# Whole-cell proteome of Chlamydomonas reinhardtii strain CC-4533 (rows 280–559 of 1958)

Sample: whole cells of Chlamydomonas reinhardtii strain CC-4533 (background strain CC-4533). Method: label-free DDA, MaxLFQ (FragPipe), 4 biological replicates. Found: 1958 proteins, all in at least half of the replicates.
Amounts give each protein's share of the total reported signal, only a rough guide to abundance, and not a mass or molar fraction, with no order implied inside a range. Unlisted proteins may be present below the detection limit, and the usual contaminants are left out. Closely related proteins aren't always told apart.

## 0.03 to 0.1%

| gene name | protein name |
| --- | --- |
| AAT1 | Alanine aminotransferase aka Cre10.g451950.t1.2 |
| ACC1 | Alpha-carboxyltransferase (ACCase complex) aka Cre12.g519100.t1.2 |
| ACS2 | __uncharacterized protein__ aka Cre01.g055408_4532.1 |
| ADH1 | Dual function alcohol/acetaldehyde dehydrogenase aka Cre17.g746997.t1.1 |
| ADK3 | Adenylate kinase aka Cre12.g494850_4532.1 |
| ADK4 | Adenylate kinase aka Cre12.g557600_4532.1 |
| AGG6 | Aggregation 6 aka Cre10.g456050.t2.1 |
| AGS1 | Argininosuccinate synthase aka Cre09.g416050.t1.2 |
| AGT1 | Alanine-glyoxylate transaminase aka Cre06.g294650.t1.2 |
| AHD1 | Bifunctional aspartate kinase/homoserine dehydrogenase aka Cre18.g749447_4532.1 |
| ALAD1 | Delta-aminolevulinic acid dehydratase aka Cre02.g091050_4532.1 |
| ALDH6 | Aldehyde dehydrogenase aka Cre16.g675650_4532.1 |
| APSR1 | Adenylylphosphosulfate reductase aka Cre12.g517150_4532.1 |
| ARGC1 | Probable N-acetyl-gamma-glutamyl-phosphate reductase, chloroplastic |
| ARL3 | ADP-ribosylation factor-like protein 3 |
| ASA5 | Mitochondrial F1F0 ATP synthase associated protein 5 aka Cre17.g721300_4532.1 |
| ASA8 | Mitochondrial F1F0 ATP synthase associated protein 8 aka Cre09.g402300_4532.1 |
| AST1 | Aspartate aminotransferase aka Cre09.g387726_4532.1 |
| AST3 | Aspartate aminotransferase aka Cre02.g097900_4532.1 |
| ATP15 | Mitochondrial F1F0 ATP synthase epsilon subunit aka Cre10.g420700_4532.1 |
| ATP16 | Mitochondrial F1F0 ATP synthase delta subunit |
| ATP5 | Mitochondrial ATP synthase subunit 5 OSCP subunit aka Cre16.g680000_4532.1 |
| ATP6 | Mitochondrial F1F0 ATP synthase subunit 6 aka Cre01.g018800.t1.2 |
| ATPVB1 | Vacuolar ATP synthase subunit B aka Cre02.g076350.t1.2 |
| ATPVE1 | Vacuolar ATP synthase subunit E aka Cre17.g734500.t1.2 |
| ATPVG1 | Vacuolar ATP synthase subunit G aka Cre11.g468550.t1.2 |
| BCC1 | Acetyl-CoA biotin carboxyl carrier |
| BCC2 | Acetyl-CoA biotin carboxyl carrier aka Cre01.g037850_4532.1 |
| BIP1 | Endoplasmic reticulum associated Hsp70 protein aka Cre02.g080700.t1.2 |
| CAM1 | __uncharacterized protein__ aka Cre03.g178150.t1.1 |
| CAS1 | Rhodanese-like Ca-sensing receptor aka Cre12.g497300_4532.1 |
| CCP1 | Low-CO2-inducible chloroplast envelope protein aka Cre04.g223300_4532.1 |
| CGL129 | Conserved in the Green Lineage |
| CGL93 | Uncharacterized protein |
| CHLRE_01g000350v5 | possible oxidoreductase |
| CHLRE_01g027550v5 | Cytochrome P450 |
| CHLRE_01g054500v5 | NAD(P) transhydrogenase, mitochondrial |
| CHLRE_02g077650v5 | Tyrosine specific protein phosphatases domain-containing protein |
| CHLRE_02g084000v5 | Uncharacterized protein |
| CHLRE_02g118850v5 | Uncharacterized protein |
| CHLRE_02g142206v5 | Uncharacterized protein |
| CHLRE_03g143887v5 | Arginyl-tRNA Synthetase |
| CHLRE_03g199535v5 | low molecular mass early light-induced protein |
| CHLRE_05g233305v5 | Uncharacterized protein |
| CHLRE_06g275100v5 | Nucleolin aka Cre06.g275100.t1.2 |
| CHLRE_06g278148v5 | 2-hydroxy-3-oxopropionate reductase |
| CHLRE_07g325736v5 | Plastid lipid-associated protein/fibrillin conserved domain-containing protein |
| CHLRE_07g344400v5 | Phosphoglycerate dehydrogenase |
| CHLRE_09g388467v5 | Similar to GDP dissociation inhibitor GDI1 aka Cre09.g388467_4532.1 |
| CHLRE_09g401886v5 | Putative Ascorbate peroxidase aka Cre09.g401886.t1.1 |
| CHLRE_09g410250v5 | Uncharacterized protein |
| CHLRE_09g416350v5 | Nucleosome assembly protein aka Cre09.g416350.t1.2 |
| CHLRE_10g430501v5 | PB1 domain-containing protein |
| CHLRE_10g433600v5 | methylenetetrahydrofolate reductase (NADH) |
| CHLRE_10g452350v5 | Uncharacterized protein |
| CHLRE_16g661850v5 | Calcium/calmodulin-dependent protein kinase II association-domain domain-containing protein |
| CHLRE_16g690431v5 | FAD-binding domain-containing protein |
| CIS2 | Citrate synthase glyoxysomal/microbody form |
| CMP1 | Carbamoyl phosphate synthase large subunit aka Cre08.g358580_4532.1 |
| CMP2 | Carbamoyl phosphate synthase small subunit aka Cre06.g308500.t1.2 |
| cox1 | cytochrome oxidase subunit 1 |
| COX2A | Mitochondrial cytochrome c oxidase subunit II protein IIa of split subunit aka Cre03.g154350_4532.1 |
| CPLD30 | Conserved in the Plant Lineage and Diatoms aka Cre12.g510400.t1.1 |
| CPLD42 | conserved expressed membrane protein aka Cre01.g004450_4532.1 |
| CPLD59 | thylakoid lumenal 17.4 kDa protein aka Cre09.g404000_4532.1 |
| CPN10 | Chaperonin 10 aka Cre03.g178450_4532.1 |
| CPN23 | Chaperonin 23 aka Cre12.g505850_4532.1 |
| CPN60C | Chaperonin 60C aka Cre06.g309100.t1.2 |
| CPX1 | Coproporphyrinogen III oxidase aka Cre02.g085450.t1.2 |
| Cre02.g073550_4532.1 | Nucleosome assembly protein aka Cre02.g073550.t1.2 |
| CRT2 | Calreticulin |
| CYN19-3 | Cyclophilin 19-3 aka Cre13.g588100.t1.2 |
| DLA2 | Dihydrolipoamide acetyltransferase aka Cre03.g158900.t1.2 |
| DLD1 | Dihydrolipoyl dehydrogenase aka Cre18.g749847_4532.1 |
| DLD2 |  |
| DLE2 | Caltractin |
| DPA1 | LL-diaminopimelate aminotransferase putative |
| EFG1 | Chloroplast elongation factor G aka Cre02.g076250_4532.1 |
| EFG3 | Translation elongation factor Tu family protein aka Cre06.g284750_4532.1 |
| EIF4E | Eukaryotic translation initiation factor 4E aka Cre03.g199900_4532.1 |
| EIF5A | Eukaryotic initiation factor eIF-5A aka Cre02.g097400.t1.2 |
| ELI2 | Early light-induced LHC-like protein aka Cre09.g393173.t1.1 |
| FAP | Fatty acid photodecarboxylase, chloroplastic |
| FAP102 | Flagellar Associated Protein 102 aka Cre09.g394200.t1.1 |
| FAP278 | Flagellar Associated Protein 278 |
| FBP2 | Fructose-1 6-bisphosphatase |
| FDH2 | Formaldehyde dehydrogenase |
| FKB12 | Peptidyl-prolyl cis-trans isomerase FKBP-type Flagellar Associated aka Cre13.g586300_4532.1 |
| FKB16C | peptidyl-prolyl cis-trans isomerase FKBP-type aka Cre12.g530300_4532.1 |
| FMG1B | Flagella Membrane Glycoprotein 1B aka Cre09.g392867_4532.5 |
| FTSH1 | FtsH-like membrane ATPase/metalloprotease aka Cre12.g485800_4532.1 |
| GCST1 | Glycine cleavage system T protein aka Cre03.g193750_4532.1 |
| GME | GDP-D-mannose 3 5-epimerase aka Cre01.g019250.t1.2 |
| GP2 | Hydroxyproline-rich glycoprotein component of the outer cell wall |
| GPM1 | Phosphoglycerate mutase 1 |
| GSA | Glutamate-1-semialdehyde 2,1-aminomutase, chloroplastic |
| GSF1 | Ferredoxin-dependent glutamate synthase aka Cre12.g514050.t1.2 |
| GSTS2 | Glutathione S-transferase aka Cre16.g682725_4532.1 |
| HCF136 | Photosystem II stability/assembly factor HCF136 |
| HLA3 | Bicarbonate ABC transporter aka Cre02.g097800.t1.1 |
| HLA8 | Transcriptional co-activator/nuclease induced by high light aka Cre01.g048150.t1.2 |
| HNR1 | Heterogeneous nuclear ribonucleoprotein aka Cre17.g741850_4532.1 |
| HON1 | Histone H1 aka Cre13.g567450_4532.1 |
| HSP70E | Heat shock protein 70E |
| HSP90A | Heat shock protein 90A aka Cre09.g386750.t1.2 |
| HTB21 | Histone H2B aka Cre13.g590750_4532.1 |
| ICL3 | Putative isocitrate lyase/malate synthase aka Cre03.g200250.t1.2 |
| IDH3 | Isocitrate dehydrogenase NADP-dependent |
| LEU1L | Isopropylmalate dehydratase large subunit aka Cre01.g004500_4532.1 |
| LEU1S | Isopropylmalate dehydratase small subunit |
| LEU3 | Isopropylmalate dehydrogenase aka Cre07.g325400_4532.1 |
| MAPK6 | Mitogen-Activated Protein Kinase 6 aka Cre12.g508900.t1.2 |
| MCP26 | Mitochondrial substrate carrier protein aka Cre11.g467535.t1.1 |
| MCT1 | Malonyl-CoA:acyl-carrier-protein transacylase |
| MDH3 | NAD-dependent malate dehydrogenase aka Cre02.g145800_4532.1 |
| MMP1 | Matrix metalloproteinase gamete lytic enzyme (G-lysin) |
| MRPL10 | Chloroplast ribosomal protein L1 aka Cre06.g272850_4532.1 |
| MRPL6 | Chloroplast ribosomal protein L6 aka Cre09.g415950_4532.1 |
| MTT1 | Mitochondrial transcription termination factor aka Cre16.g651550_4532.1 |
| NAB1 | Nucleic acid binding protein aka Cre06.g268600.t1.2 |
| NOP56 | Nucleolar protein Component of C/D snoRNPs aka Cre12.g525200.t1.2 |
| NOP58 | Nucleolar protein Component of C/D snoRNPs aka Cre10.g441400.t1.2 |
| OGD1 | -2-oxoglutarate dehydrogenase E1 subunit aka Cre12.g537200_4532.1 |
| PBAS1 | Photosystem II Associated Subunit 1 aka Cre01.g042200.t1.1 |
| PDC2 | Pyruvate dehydrogenase E1 component alpha subunit |
| PDH1 | Pyruvate dehydrogenase E1 beta subunit aka Cre16.g677026.t1.1 |
| PDS1 | phytoene desaturase aka Cre12.g509650_4532.1 |
| PETs | Polyprotein of EF-Ts, chloroplastic |
| PGI1 | Phosphoglucose isomerase aka Cre03.g175400_4532.1 |
| PGM12 | Phosphoglycerate mutase aka Cre06.g293150.t1.2 |
| PGR5 | Proton-gradient related aka Cre05.g242400.t1.2 |
| PHOB1 | Starch phosphorylase aka Cre12.g552200_4532.1 |
| ppa2 | Soluble inorganic pyrophosphatase 2 |
| PRPL13 | Chloroplast ribosomal protein L13 aka Cre06.g264350_4532.1 |
| PRPL24 | Chloroplast ribosomal protein L24 aka Cre16.g652550_4532.1 |
| PRPL28 | Chloroplast ribosomal protein L28 imported to chloroplast aka Cre06.g265800_4532.1 |
| PRPL29 | Putative chloroplast ribosomal protein L29 aka Cre06.g259850_4532.1 |
| PRPL4 | Chloroplast ribosomal protein L4 aka Cre11.g479500.t1.2 |
| PRPS1 | Chloroplast Ribosomal Protein S1 aka Cre09.g394750.t1.2 |
| PRPS15 | Chloroplast ribosomal protein S15 aka Cre06.g264300_4532.1 |
| PSBP3 | PsbP-like protein of thylakoid lumen aka Cre12.g509050.t1.1 |
| PST1 | Phosphoserine aminotransferase |
| PURA | Adenylosuccinate synthetase, chloroplastic |
| QCR7 | Ubiquinol:cytochrome c oxidoreductase 14 kDa subunit mitochondrial aka Cre06.g262700_4532.1 |
| QCR9 | Ubiquinol:cytochrome c oxidoreductase 7 kDa subunit aka Cre11.g468950_4532.1 |
| RB47 | Polyadenylate-binding protein RB47 aka Cre01.g039300_4532.1 |
| RCA1 | RuBisCO activase 1 chloroplastic aka Cre04.g229300.t1.1 |
| RFS2 | Riboflavin synthase aka Cre02.g088850.t1.2 |
| RPI1 | Ribose-5-phosphate isomerase aka Cre03.g187450_4532.1 |
| rpl2 | -50S ribosomal protein L2 |
| rpl23 | -50S ribosomal protein L23 |
| RPL37 | Cytosolic 80S ribosomal protein L37 |
| RPL37A | Cytosolic 80S ribosomal protein L37a |
| rpl5 | -50S ribosomal protein L5 |
| rps11 | -30S ribosomal protein S11 |
| rps18 | -30S ribosomal protein S18 |
| rps19 | -30S ribosomal protein S19 |
| RPS23 | Cytosolic 80S ribosomal protein S23 aka Cre12.g504200_4532.1 |
| RPS27A | Cytosolic 80S ribosomal protein S27a aka Cre06.g273600_4532.1 |
| rps8 | -30S ribosomal protein S8 |
| rps9 | -30S ribosomal protein S9 |
| RPT4 | -26S proteasome regulatory subunit aka Cre17.g710150.t1.2 |
| SCLA1 | Succinyl-CoA ligase alpha chain aka Cre03.g193850.t1.2 |
| SDH3 | Succinate dehydrogenase subunit b560 aka Cre01.g020350.t1.2 |
| SDH4 | Succinate dehydrogenase subunit D |
| SEC61A | SEC61-alpha subunit of ER-translocon aka Cre03.g171350.t1.2 |
| SGA1 | Serine glyoxylate aminotransferase |
| SHMT1 | Serine hydroxymethyltransferase aka Cre16.g664550_4532.1 |
| SODA | Superoxide dismutase [Mn], mitochondrial |
| STA1 | ADP-glucose pyrophosphorylase large subunit aka Cre13.g567950.t1.2 |
| TAL2 | Putative transaldolase plastid form aka Cre14.g630847_4532.2 |
| THF1 | Thylakoid Formation 1 aka Cre13.g562850.t1.2 |
| TIC62 | possible chloroplast protein translocon component Tic62 aka Cre06.g269050_4532.1 |
| TSG1 | Glycyl-tRNA synthetase aka Cre05.g233800.t1.2 |
| TSK1 | Lysyl-tRNA synthetase |
| TSN1 | Aspartyl-tRNA synthetase |
| UAP56 | Exon junction complex component UAP56 DEAD/DEAH box helicase homolog aka Cre17.g719000_4532.1 |
| UCP1 | mitochondrial uncoupling protein aka Cre06.g278750.t1.2 |
| UGD2 | UDP-glucose dehydrogenase aka Cre06.g278185.t1.1 |

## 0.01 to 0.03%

| symbol | protein |
| --- | --- |
| AMA2 | Alpha-amylase aka Cre08.g362450_4532.1 |
| ANR1 | Anaerobiosis-Related protein 1 |
| AOF3 | Flavin-containing amine oxidase aka Cre06.g272900_4532.1 |
| APX1 | ascorbate peroxidase aka Cre02.g087700_4532.1 |
| ASN1 | Asparagine synthase aka Cre01.g004300_4532.1 |
| ATO1 | -3-oxoacyl CoA thiolase/acetyl-CoA acyltransferase 1 aka Cre17.g723650.t1.2 |
| BCA2 | Branched-chain amino acid aminotransferase |
| CAH3 | Carbonic anhydrase 3 aka Cre09.g415700_4532.1 |
| CAM3 | Calmodulin-like protein aka Cre01.g016300.t1.1 |
| CEP1 | Cysteine endopeptidase aka Cre09.g407700.t1.2 |
| CGL139 | Conserved in the Green Lineage |
| CGL86 | forkhead-associated domain-containing protein aka Cre12.g534450.t1.1 |
| CHLD1 | Magnesium chelatase subunit D chloroplast precursor aka Cre05.g242000.t1.2 |
| CHLRE_01g005050v5 | Golgi apparatus protein 1 |
| CHLRE_02g081250v5 | Uncharacterized protein |
| CHLRE_03g152150v5 | C2H2-type domain-containing protein |
| CHLRE_04g214503v5 | 40S ribosomal protein S12 |
| CHLRE_06g273000v5 | Protein Kinase C Binding Protein |
| CHLRE_06g300700v5 | Flavin reductase aka Cre06.g300700_4532.1 |
| CHLRE_09g388726v5 | Uncharacterized protein |
| CHLRE_09g394450v5 | Ran-binding protein 1 aka Cre09.g394450_4532.1 |
| CHLRE_09g396438v5 | Uncharacterized protein |
| CHLRE_09g406600v5 | Uncharacterized protein |
| CHLRE_11g467547v5 | glutamate--tRNA ligase |
| CHLRE_12g542350v5 | Universal Stress-Domain Containing Protein aka Cre12.g542350_4532.1 |
| CHLRE_13g566000v5 | Putative monofunctional formate-tetrahydrofolate ligase aka Cre13.g566000.t1.2 |
| CHLRE_13g567850v5 | H/ACA ribonucleoprotein complex subunit |
| CHLRE_16g672750v5 | K Homology domain-containing protein |
| CHLRE_16g677450v5 | glucose-6-phosphate 1-epimerase |
| CHLRE_16g680700v5 | Uncharacterized protein |
| CPLD20 | Conserved in the Plant Lineage and Diatoms |
| CPN11 | Chaperonin 11 probably chloroplastic aka Cre16.g673729_4532.1 |
| CRX1 | EF-Hand domain-containing thioredoxin aka Cre03.g202950_4532.1 |
| CSP41B | Chloroplast stem-loop-binding protein 41b aka Cre10.g435800_4532.1 |
| CYC1 | Ubiquinol:cytochrome c oxidoreductase cytochrome c1 |
| DAE1 | Diaminopimelate epimerase |
| EFP1 | Organellar elongation factor P |
| EIF2A | Eukaryotic translation initiation factor 2 subunit 1 eIF2-alpha subunit aka Cre12.g490000.t1.2 |
| EIF2G | eIF2 gamma subunit aka Cre02.g098450.t1.2 |
| EIF3B | Eukaryotic translation initiation factor 3 subunit B aka Cre03.g190100_4532.1 |
| EIF3C | Eukaryotic translation initiation factor 3 subunit C |
| EIF3K | Eukaryotic translation initiation factor 3 subunit K aka Cre12.g515650.t1.2 |
| FAP113 | Membrane-associated hydroxyproline-rich glycoprotein 6 |
| FAP223 | Flagellar Associated Protein 223 aka Cre17.g705000_4532.1 |
| FAP224 | Flagellar Associated Protein 224 aka Cre06.g298350_4532.1 |
| FAP8 | Flagellar Associated Protein 8 aka Cre11.g477300_4532.1 |
| FER1 | Pre-apoferritin aka Cre09.g387800.t1.2 |
| GCSP1 | Glycine cleavage system P protein aka Cre12.g534800.t1.1 |
| GP1 | Vegetative cell wall protein gp1 |
| GSR2 | Glutathione reductase aka Cre09.g396252_4532.2 |
| GUA1 | GMP synthetase aka Cre02.g092900_4532.1 |
| HCF244 | predicted protein aka Cre02.g142146_4532.1 |
| HDS1 | -1-hydroxy-2-methyl-2-(E)-butenyl 4-diphosphate synthase aka Cre12.g490350.t1.1 |
| HEL14 | DEAD/DEAH box helicase aka Cre03.g158750.t1.1 |
| HEL23 | Cytoplasmic DExD/H-box RNA helicase aka Cre04.g223850_4532.1 |
| HEL47 | DEAD box ATP-dependent RNA helicase aka Cre10.g427700.t1.2 |
| HPR1 | Hydroxyl pyruvate reductase aka Cre06.g295450.t1.2 |
| HSP70C | Heat shock protein 70C |
| HTB14 | Histone H2B aka Cre06.g264800.t1.2 |
| IDH1 | Isocitrate dehydrogenase NAD-dependent aka Cre17.g728800_4532.1 |
| IPA1 | Importin alpha aka Cre04.g215850_4532.1 |
| LCAA1 | Conserved in the Green Lineage aka Cre12.g490500_4532.1 |
| MSD2 | Mn superoxide dismutase aka Cre13.g605150.t1.2 |
| NAGK1 | N-acetyl-l-glutamate kinase aka Cre01.g015000.t1.2 |
| NHP2 | Nucleolar protein Small subunit of H/ACA snoRNPs aka Cre16.g690500_4532.1 |
| NUO6 | NADH:ubiquinone oxidoreductase 51 kDa subunit |
| NUOS1 | NADH:ubiquinone oxidoreductase 76 kDa subunit aka Cre12.g535950.t1.2 |
| OASTL4 | O-acetylserine (Thiol)-lyase/cysteine synthase or Cysteine Synthase aka Cre16.g685550_4532.1 |
| PDC1 | Mitochondrial pyruvate dehydrogenase complex E1 component alpha subunit aka Cre07.g337650_4532.1 |
| PDH2 | Pyruvate dehydrogenase E1 beta subunit aka Cre03.g194200.t1.2 |
| PDI2 | Protein disulfide isomerase aka Cre01.g033550_4532.2 |
| PGL1 | -6-phosphogluconolactonase aka Cre01.g034400.t1.1 |
| PHOT | Phototropin |
| PRKA | Phosphoribulokinase, chloroplastic |
| PRO1 | Profilin 1 aka Cre10.g427250.t1.2 |
| PRPL18 | Chloroplast ribosomal protein L18 aka Cre01.g052100.t1.2 |
| PRPS13 | Chloroplast ribosomal protein S13 aka Cre12.g493950.t1.2 |
| PRPS6 | Chloroplast Ribosomal Protein S6 aka Cre12.g520600_4532.1 |
| PRX3 | Peroxiredoxin type II |
| PSB28 | Photosystem II associated subunit 28 aka Cre10.g440450.t1.2 |
| PYC1 | Pyruvate carboxylase 1 |
| RIP1 | Rieske iron-sulfur protein of mitochondrial ubiquinol-cytochrome c reductase aka Cre01.g051900.t1.2 |
| RPE1 | Ribulose phosphate-3-epimerase chloroplast precursor aka Cre12.g511900_4532.1 |
| rpl20 | -50S ribosomal protein L20 |
| RPL44 | Large ribosomal subunit protein eL42 |
| RPT2 | -26S proteasome regulatory subunit aka Cre07.g329700.t1.2 |
| SBD1 | Selenium binding protein aka Cre03.g166050.t1.2 |
| SCLB1 | Succinate-CoA ligase beta chain aka Cre17.g703700.t1.1 |
| SHMT2 | Serine hydroxymethyltransferase aka Cre06.g293950.t1.2 |
| SHMT3 | Serine hydroxymethyltransferase aka Cre09.g411900_4532.1 |
| SPS1 | Spermine synthase aka Cre06.g251500_4532.1 |
| SRS4 | Serine/arginine-rich pre-mRNA splicing factor aka Cre09.g408200.t1.2 |
| STA6 | ADP-glucose pyrophosphorylase small subunit |
| TEF5 | PSII assembly protein aka Cre09.g411200.t1.2 |
| TRXH | Thioredoxin H-type |
| TRXX1 | Thioredoxin x chloroplastic aka Cre01.g052250_4532.1 |
| TSA1 | Alanyl-tRNA-synthetase aka Cre02.g143200_4532.1 |
| UBA1 | Flagellar Associated Protein 124 aka Cre09.g386400_4532.1 |
| UXS1 | UDP-glucuronic acid decarboxylase for UDP-Xylose synthesis aka Cre03.g169400.t1.2 |
| VIPP1 | Vesicle inducing protein in plastids 1 aka Cre13.g583550_4532.1 |
| YPTC1 | GTP-binding protein YPTC1 |